**Escherichia coli sbcD (Nuclease SbcCD subunit D)**

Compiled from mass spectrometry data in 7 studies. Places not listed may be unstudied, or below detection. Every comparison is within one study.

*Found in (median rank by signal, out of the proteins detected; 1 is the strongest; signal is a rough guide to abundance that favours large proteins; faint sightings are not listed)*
cultured cells | no. 1500 of 2400 (5 studies, 1300 to 1900)
cultured cells (Escherichia coli with Escherichia virus T7) | no. 1700 of 2700 (1 study)

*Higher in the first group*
Escherichia coli clinical strain B36 cells; human serum vs RPMI medium, 2 h: 4.5-fold (n=6)